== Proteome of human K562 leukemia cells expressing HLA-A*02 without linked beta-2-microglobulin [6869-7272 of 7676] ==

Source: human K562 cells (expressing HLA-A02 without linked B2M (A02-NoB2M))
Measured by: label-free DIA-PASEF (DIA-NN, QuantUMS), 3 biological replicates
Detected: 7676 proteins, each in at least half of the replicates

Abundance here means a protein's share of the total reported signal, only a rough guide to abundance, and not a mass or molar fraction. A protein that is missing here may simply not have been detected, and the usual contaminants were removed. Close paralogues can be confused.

ZNF511; 6.2 ppm
GLCE; 6.2 ppm
ATF2; 6.2 ppm
SGSH; 6.1 ppm
ARSK; 6.1 ppm
PPFIA3; 6.1 ppm
TCEANC2; 6.1 ppm
JMY; 6.1 ppm
ABCD1; 6.1 ppm
TMCC1; 6.1 ppm
SH2D2A; 6.1 ppm
MAP7D3; 6.1 ppm
IFT122; 6.1 ppm
SPIN4; 6.1 ppm
TFDP2; 6.1 ppm
VGLL4; 6.1 ppm
RIPOR3; 6.1 ppm
SOX5/SOX6; 6.1 ppm
PHF20L1; 6.1 ppm
MTERF2; 6.1 ppm
HSPBAP1; 6.1 ppm
TRIM16; 6.1 ppm
VWDE; 6.1 ppm
MPLKIP; 6.1 ppm
ABHD3; 6.1 ppm
MAN2B2; 6.1 ppm
GNPTG; 6.1 ppm
HELB; 6.1 ppm
PRIMPOL; 6.1 ppm
DGKH; 6.1 ppm
DEPDC1B; 6 ppm
DDHD1; 6 ppm
RPUSD4; 6 ppm
FAAP100; 6 ppm
TNIP2; 6 ppm
COCH; 6 ppm
ZNF280B; 6 ppm
FAM171A2; 6 ppm
CHKA; 6 ppm
C9orf72; 6 ppm
CLCN5; 6 ppm
DGCR2; 6 ppm
EXOG; 6 ppm
MIB2; 6 ppm
USP12; 6 ppm
ZC3H3; 6 ppm
ICAM4; 6 ppm
IFT172; 6 ppm
DGCR6; 6 ppm
DDIT4; 6 ppm
SDF2; 6 ppm
RAB11FIP4; 6 ppm
NXT2; 6 ppm
BLTP2; 6 ppm
PTS; 6 ppm
MYB; 6 ppm
ARL13B; 6 ppm
DCAF12; 6 ppm
NCKAP5L; 6 ppm
TEPSIN; 6 ppm
HDAC5; 6 ppm
SLC39A1; 5.9 ppm
TULP3; 5.9 ppm
CCND3; 5.9 ppm
ARHGAP12; 5.9 ppm
ALOX5; 5.9 ppm
PCSK9; 5.9 ppm
ATF3; 5.9 ppm
ZBTB2; 5.9 ppm
AP5M1; 5.9 ppm
OFD1; 5.9 ppm
PAX6; 5.9 ppm
CEP95; 5.9 ppm
GID4; 5.9 ppm
ZNF644; 5.9 ppm
CASS4; 5.9 ppm
MINDY1; 5.9 ppm
TOM1L2; 5.8 ppm
SPINDOC; 5.8 ppm
GPAM; 5.8 ppm
AUH; 5.8 ppm
ABCA8; 5.8 ppm
ISG20; 5.8 ppm
KIF18A; 5.8 ppm
RBM20; 5.8 ppm
MAST3; 5.8 ppm
FHIP1B; 5.8 ppm
TRAF5; 5.8 ppm
ZFAND2B; 5.8 ppm
FAM98C; 5.8 ppm
ATRX; 5.8 ppm
POLK; 5.8 ppm
MMAA; 5.8 ppm
RGS14; 5.8 ppm
MKNK2; 5.8 ppm
ZNF277; 5.8 ppm
QSOX1; 5.7 ppm
SDHAF1; 5.7 ppm
NAPSA; 5.7 ppm, seen in 2 of 3
AKTIP; 5.7 ppm
ZNF460; 5.7 ppm
IFT46; 5.7 ppm
HYCC2; 5.7 ppm
KCNH2; 5.7 ppm
SLC35C2; 5.7 ppm
MZT1; 5.7 ppm
WIPF2; 5.7 ppm
SPRED1; 5.7 ppm
CDR2L; 5.7 ppm
MUC1; 5.7 ppm
NMNAT3; 5.7 ppm
ZNHIT1; 5.7 ppm
ZFP64; 5.7 ppm
FAM193A; 5.7 ppm
EOLA1/EOLA2; 5.7 ppm
FARP2; 5.7 ppm
NUFIP1; 5.7 ppm
TTC13; 5.7 ppm
OAS3; 5.6 ppm
EME1; 5.6 ppm
NME4; 5.6 ppm
MTG1; 5.6 ppm
YAE1; 5.6 ppm
PNKD; 5.6 ppm
CPED1; 5.6 ppm
LIX1L; 5.6 ppm
SIMC1; 5.6 ppm
MRC2; 5.6 ppm
GAS6; 5.6 ppm
SNX16; 5.6 ppm
SNRNP25; 5.6 ppm
TAFAZZIN; 5.6 ppm
ZNF845; 5.6 ppm
NDRG1; 5.6 ppm
KANK2; 5.6 ppm, seen in 2 of 3
SLC25A23; 5.6 ppm
WT1; 5.6 ppm
ADARB1; 5.5 ppm
ASB1; 5.5 ppm
POLL; 5.5 ppm
PKIB; 5.5 ppm
USP40; 5.5 ppm
SRGN; 5.5 ppm
UPF3A; 5.5 ppm
PRXL2C; 5.5 ppm
UBXN8; 5.5 ppm
ADNP2; 5.5 ppm
B4GALT7; 5.5 ppm
TBX1; 5.5 ppm
KIF1C; 5.5 ppm
MICB; 5.5 ppm
JMJD7; 5.4 ppm
ACAP1; 5.4 ppm
HACE1; 5.4 ppm
GDE1; 5.4 ppm
MRTFA; 5.4 ppm
CD84; 5.4 ppm
RASSF3; 5.4 ppm
OSGEPL1; 5.4 ppm
GAB1; 5.4 ppm
CYLD; 5.4 ppm, seen in 2 of 3
MIER3; 5.4 ppm
PIK3R3; 5.4 ppm
MAP4K2; 5.4 ppm
ANKRD49; 5.4 ppm
ANKRD13D; 5.4 ppm
WDR53; 5.4 ppm
MROH1; 5.4 ppm
PNMT; 5.4 ppm, seen in 2 of 3
MRFAP1L2; 5.3 ppm
TLE4; 5.3 ppm
LIN52; 5.3 ppm
LYL1; 5.3 ppm
CEP20; 5.3 ppm
MYO9A; 5.3 ppm
STK39; 5.3 ppm
ZNF292; 5.3 ppm
RPS6KA5; 5.3 ppm
TMEM129; 5.3 ppm
C15orf39; 5.3 ppm
ULK1; 5.3 ppm
IL18; 5.3 ppm
TBC1D4; 5.3 ppm
ANO8; 5.3 ppm
NDFIP2; 5.3 ppm
MFSD8; 5.3 ppm
AUNIP; 5.2 ppm
WDFY3; 5.2 ppm
GIPC3; 5.2 ppm
ODF2; 5.2 ppm
OBI1; 5.2 ppm
ZNF708; 5.2 ppm
PPP2R5B; 5.2 ppm
SARG; 5.2 ppm
ARRB2; 5.2 ppm
USP30; 5.2 ppm
GOLGA1; 5.2 ppm
SIPA1L1; 5.2 ppm
GBA2; 5.2 ppm
HDAC10; 5.2 ppm
GAA; 5.2 ppm
RELN; 5.2 ppm
TXNDC11; 5.2 ppm
ZNF526; 5.2 ppm
TRAF7; 5.2 ppm
LIMK2; 5.2 ppm
ELF4; 5.2 ppm
ZNF7; 5.1 ppm
CBR3; 5.1 ppm, seen in 2 of 3
IFIH1; 5.1 ppm
TECPR2; 5.1 ppm
TNFAIP8L2; 5.1 ppm
SLC25A36; 5.1 ppm
ANGEL1; 5.1 ppm
CSPP1; 5.1 ppm
TYW5; 5.1 ppm
UGGT2; 5.1 ppm
KLF1; 5.1 ppm
FCHSD2; 5.1 ppm
MPND; 5.1 ppm
TTC28; 5.1 ppm
IDUA; 5.1 ppm
PAAT; 5.1 ppm
SH3BP2; 5.1 ppm
TRAF3; 5.1 ppm
BICRAL; 5 ppm
ZNF587; 5 ppm
NAB1; 5 ppm
C6orf136; 5 ppm
COX11; 5 ppm
SMCR8; 5 ppm
RALGAPA2; 5 ppm
ALX4; 5 ppm
ABCC5; 5 ppm
YJU2B; 5 ppm
KYNU; 5 ppm
THUMPD2; 5 ppm
TMEM131; 5 ppm
RIC8B; 5 ppm
SNRNP35; 5 ppm
TGIF1; 5 ppm
TMCO6; 5 ppm
ZBTB7B; 5 ppm
LYRM1; 5 ppm
IFT70A; 5 ppm
PNMA8A; 5 ppm
GALNT4; 5 ppm
HECW2; 4.9 ppm
RANGRF; 4.9 ppm
PTPDC1; 4.9 ppm
NET1; 4.9 ppm
EDEM1; 4.9 ppm
RRN3; 4.9 ppm
IFT140; 4.9 ppm
STMN3; 4.9 ppm
ZSCAN26; 4.9 ppm
TRIM3; 4.9 ppm
BICRA; 4.9 ppm
ANKS6; 4.9 ppm
ZBTB24; 4.9 ppm
BCORL1; 4.9 ppm
AGTPBP1; 4.9 ppm
MTHFSD; 4.9 ppm
EDARADD; 4.9 ppm
TRMT12; 4.9 ppm
HROB; 4.9 ppm
NTAN1; 4.9 ppm
DAPK1; 4.8 ppm
SNAPC5; 4.8 ppm
GLRX; 4.8 ppm
CCDC61; 4.8 ppm
KLHDC3; 4.8 ppm
INPP5A; 4.8 ppm, seen in 2 of 3
GADD45A; 4.8 ppm
ZMIZ2; 4.8 ppm
NEK4; 4.8 ppm
LPIN1; 4.8 ppm
SH3BP5; 4.8 ppm
HYKK; 4.8 ppm
RFLNB; 4.8 ppm
RNPEPL1; 4.8 ppm
AHCYL2; 4.8 ppm
BCL2L12; 4.8 ppm
AP1AR; 4.8 ppm
COL6A1; 4.7 ppm
ITGB1BP1; 4.7 ppm
CCNE1; 4.7 ppm
RBFA; 4.7 ppm
TANC2; 4.7 ppm, seen in 2 of 3
FRMD8; 4.7 ppm
LMO4; 4.7 ppm
DSP; 4.7 ppm, seen in 2 of 3
CAMKMT; 4.7 ppm
ZNRF1; 4.7 ppm
PATZ1; 4.7 ppm
CCNYL1; 4.7 ppm
ATP7B; 4.7 ppm
ZNF507; 4.7 ppm
CNEP1R1; 4.7 ppm
WNK4; 4.7 ppm
DEF8; 4.7 ppm
ARSB; 4.7 ppm
PEAK1; 4.7 ppm
SZT2; 4.7 ppm
POMT1; 4.7 ppm
ZNF239; 4.7 ppm
TUBD1; 4.7 ppm
MAP3K2; 4.6 ppm
LSM10; 4.6 ppm
MINDY2; 4.6 ppm
TNRC6A; 4.6 ppm
CEP164; 4.6 ppm
SKIC3; 4.6 ppm
SAP30L; 4.6 ppm
ABCD4; 4.6 ppm
B3GALT6; 4.6 ppm
ZBTB48; 4.6 ppm
CDK19; 4.6 ppm
RTL10; 4.6 ppm
CNPY4; 4.6 ppm
CASKIN2; 4.6 ppm
TM6SF1; 4.6 ppm
AKAP11; 4.6 ppm
WDR35; 4.6 ppm
UGT8; 4.6 ppm
TPRG1L; 4.6 ppm
RNF13; 4.6 ppm
FAIM; 4.6 ppm
TMEM219; 4.5 ppm, seen in 2 of 3
CEP83; 4.5 ppm
DYNC2LI1; 4.5 ppm
OGG1; 4.5 ppm
SLC35D1; 4.5 ppm
MGAT5; 4.5 ppm
SEMA7A; 4.5 ppm
STARD5; 4.5 ppm
PTOV1; 4.5 ppm
ENKD1; 4.5 ppm
DHX32; 4.5 ppm
PIGL; 4.5 ppm
ATP2B3; 4.5 ppm
TMC6; 4.5 ppm
EDEM2; 4.5 ppm
LRRC4B; 4.5 ppm
GRK3; 4.5 ppm
ENTR1; 4.5 ppm
FHIP2B; 4.5 ppm
UBE2Q2; 4.5 ppm
VCPKMT; 4.5 ppm
LRRC58; 4.5 ppm
TUBA3FP; 4.5 ppm
TEDC2; 4.5 ppm
KDM7A; 4.5 ppm
KDM6B; 4.5 ppm
EXTL2; 4.5 ppm
TRMT13; 4.5 ppm
YAF2; 4.5 ppm
RHBDD3; 4.5 ppm, seen in 2 of 3
DAPK2; 4.4 ppm
C3orf33; 4.4 ppm
RESF1; 4.4 ppm
ZBTB17; 4.4 ppm
CDKN1B; 4.4 ppm
POLD4; 4.4 ppm
STN1; 4.4 ppm
NDST1; 4.4 ppm
PTAR1; 4.4 ppm
GDAP1; 4.4 ppm
SEC14L1; 4.4 ppm
ARHGAP27; 4.4 ppm
AFMID; 4.4 ppm
P2RX1; 4.4 ppm
SIRT7; 4.4 ppm
MKRN3; 4.4 ppm, seen in 2 of 3
PHACTR2; 4.4 ppm
MAP3K3; 4.4 ppm
RFWD3; 4.3 ppm
GCA; 4.3 ppm, seen in 2 of 3
FIZ1; 4.3 ppm
PET117; 4.3 ppm
ABHD4; 4.3 ppm
KCTD18; 4.3 ppm
R3HDM2; 4.3 ppm
SMIM13; 4.3 ppm
KIAA1586; 4.3 ppm
ZFYVE9; 4.3 ppm
WWC2; 4.3 ppm
MR1; 4.2 ppm
ATP11A; 4.2 ppm
GPR108; 4.2 ppm
MFSD12; 4.2 ppm
ANKH; 4.2 ppm
POSTN; 4.2 ppm
ID1; 4.2 ppm
ZBTB5; 4.2 ppm
RTTN; 4.2 ppm
CAMKK1; 4.2 ppm
CYFIP2; 4.2 ppm
PARP9; 4.2 ppm
PPP1R16B; 4.2 ppm
TRMT2B; 4.2 ppm
ARHGAP15; 4.2 ppm
ZSCAN21; 4.2 ppm
UBA7; 4.2 ppm, seen in 2 of 3